# SAR1A small monomeric GTPase, Felis catus

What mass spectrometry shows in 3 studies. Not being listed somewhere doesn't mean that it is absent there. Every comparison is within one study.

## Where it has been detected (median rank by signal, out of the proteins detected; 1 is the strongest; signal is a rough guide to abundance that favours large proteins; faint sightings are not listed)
oocytes — #520 of 3200 (1 study)
skeletal muscle — #720 of 2100 (1 study)
connective tissue — #1100 of 1800 (1 study)
renal medulla — #1300 of 2400 (1 study)
renal cortex — #1700 of 2600 (1 study)